**bdbD (Disulfide bond formation protein D), Bacillus subtilis**

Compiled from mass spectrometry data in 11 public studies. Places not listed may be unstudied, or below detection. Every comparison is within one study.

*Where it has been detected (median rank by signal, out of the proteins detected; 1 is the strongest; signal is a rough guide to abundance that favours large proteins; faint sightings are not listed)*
• spores — no. 310 of 1500 (2 studies, 260 to 370)
• pellicle biofilm — no. 460 of 2500 (1 study)
• cultured cells — no. 600 of 1600 (7 studies, 350 to 680)
• spores and germinating cells — no. 920 of 1500 (1 study)

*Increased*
• Bacillus subtilis 168 cells grown in LB; transition phase vs late exponential phase, wild type: 1.8× (n=4)

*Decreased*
• Bacillus subtilis PY79 cells with stop codons in rsbRA and rsbS and deletion of other stressosome components; 3% ethanol (60 min) vs untreated, in rsbRA/rsbS stop-codon strain: 1.8× (n=3)